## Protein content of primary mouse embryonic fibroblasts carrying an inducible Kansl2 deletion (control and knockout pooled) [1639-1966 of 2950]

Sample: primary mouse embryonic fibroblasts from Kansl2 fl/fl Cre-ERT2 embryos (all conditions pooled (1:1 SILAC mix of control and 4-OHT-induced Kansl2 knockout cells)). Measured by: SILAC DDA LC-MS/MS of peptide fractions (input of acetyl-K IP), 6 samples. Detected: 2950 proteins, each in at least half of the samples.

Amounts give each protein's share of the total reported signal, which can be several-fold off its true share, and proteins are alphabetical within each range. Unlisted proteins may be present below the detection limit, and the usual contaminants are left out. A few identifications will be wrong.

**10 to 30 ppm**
• Abcb10
• Abi1
• Acbd5
• Acin1
• Ackr3
• Acox1
• Acsl3
• Acsl5
• Adamts5
• Adamtsl4
• Adsl
• Adss2
• Afap1
• Afg3l2
• Agpat4
• Akr1b10
• Aldh9a1
• Ano10
• Ap1g1
• Ap1m1
• Ap2s1
• Apoo
• Aprt
• Arglu1
• Arhgdib
• Arl1
• Armc10
• Arnt
• Arpc5l
• Aspn
• Atad1
• Atad3a
• Atp6ap2
• Atp6v1f
• Atrn
• Bace1
• Bak1
• Bola3
• Bpnt2
• Bri3bp
• Btf3
• Bud31
• Bzw2
• Cask
• Cbx5
• Ccdc124
• Ccn3
• Cdc42bpb
• Chmp3
• Chpf
• Clpx
• Coa6
• Col4a1
• Commd6
• Cpd
• Cpne3
• Cpt1a
• Cr1l
• Crat
• Csnk2a1
• Csnk2b
• Ctage5
• Cul1
• Cul4b
• Cul5
• Cwc15
• Dab2
• Dbt
• Dcakd
• Dctn3
• Ddx18
• Ddx46
• Denr
• Dnajb4
• Dock7
• Dpp3
• Drg1
• Dynlt1
• Dysf
• Ebna1bp2
• Eci2
• Ecm1
• Edf1
• Edil3
• Eif4ebp1
• Eln
• Emc4
• Emc7
• Emc8
• Enah
• Epha4
• Erap1
• Erc1
• Ergic3
• Ezr
• Fabp3
• Fads2
• Fads3
• Fam162a
• Fam98a
• Fam98b
• Fas
• Fbll1
• Fcgrt
• Fdft1
• Filip1l
• Fndc3a
• Fth1
• Fundc2
• Galk1
• Gas1
• Gas2
• Gbf1
• Gclm
• Gcsh
• Ggcx
• Glmp
• Gmps
• Gna13
• Gnl3
• Gnpda1
• Golga3
• Golt1b
• Gorasp1
• Gosr2
• Gpt2
• Gpx8
• Grb2
• Gsk3b
• Gss
• Gsta1/Gsta2/Gsta4
• Gstm1
• Gyg1
• H2ax
• Hars1
• Hdac1
• Higd1a
• Hmga1
• Hmgn3
• Hnrnpll
• Hs6st2
• Hsd17b11
• Hspa13
• Hspa2
• Igf1r
• Ilvbl
• Iscu
• Itga1
• Itm2a
• Jam3
• Kct2
• Kctd12
• Kirrel1
• Kpna6
• Lama5
• Lamtor3
• Laptm4a
• Ldah
• Lgmn
• Lmnb2
• Lmo7
• Lsm2
• Lsm3
• Ltbp3
• Lyz2
• Magoh/Magohb
• Map2k2
• Mapk3
• Mat2a
• Mavs
• Mcam
• Mccc1
• Mcts1/Mcts2
• Micu1
• Micu2
• Mid1
• Mpc2
• Mpp1
• Mroh1
• Mta1
• Mthfd2
• Mtx2
• Myo1b
• Naxd
• Ncbp1
• Ndufa13
• Ndufa6
• Ndufb4
• Ndufs3
• Ndufs5
• Ndufs8
• Nhp2
• Nid2
• Nifk
• Npm3
• Nrdc
• Nrp2
• Nsun2
• Nufip2
• Nup133
• Nup62
• Nup85
• Nup98
• Nxn
• Osbp
• P10404 – MLV-related proviral Env polyprotein
• P3h3
• Paip1
• Pccb
• Pcmt1
• Pdcd10
• Pdcd6
• Pdhx
• Peak1
• Pelp1
• Pex14
• Pfdn2
• Pgam5
• Pgm1
• Phf5a
• Pigs
• Plekho2
• Plpp1
• Pmpcb
• Pnn
• Polr2h
• Ppa2
• Ppme1
• Ppp1r9b
• Ppt1
• Prkca
• Prkcd
• Prkce
• Prkra
• Prpf6
• Prps1
• Prpsap1
• Psme2
• Ptpn1
• Ptpn11
• Ptpn23
• Ptpn9
• Pxdn
• Q91V76 – Ester hydrolase C11orf54 homolog
• Qdpr
• Rab12
• Rab33b
• Rab5a
• Rab5b
• Rbm25
• Rbms1
• Rflnb
• Rhoc
• Rnpep
• Rras
• Scamp1
• Scarf2
• Sccpdh
• Sdf4
• Sec11a
• Septin8
• Sf3b4
• Sf3b6
• Sh3glb1
• Sh3pxd2b
• Slc38a10
• Slc7a1
• Smarcc2
• Snap47
• Snrpb2
• Snrpd1
• Snx1
• Snx17
• Snx5
• Spcs2
• Spr
• Srp19
• Srsf5
• Ssrp1
• Ston1
• Stub1
• Stxbp3
• Sulf1
• Svil
• Tbl1x
• Tbl2
• Tgfb1i1
• Tgfb2
• Tgfbr2
• Timm9
• Tmco1
• Tmem181a
• Tmem19
• Tnfrsf10b
• Tnfrsf23
• Tns3
• Tom1l2
• Tor1aip2
• Tor1b
• Tra2a
• Tra2b
• Trappc3
• Trip11
• Ttn
• Txlna
• Uba6
• Ube2m
• Ube2v1
• Ube2z
• Ubqln1
• Ubqln2
• Ubr4
• Vasn
• Vbp1
• Vcan
• Vmp1
• Vps28
• Wars1
• Washc5
• Wnt16
• Xrn2
• Yap1
• Yif1a
• Yif1b
• Zdhhc20
• Zfhx3
• Zfr
• Zw10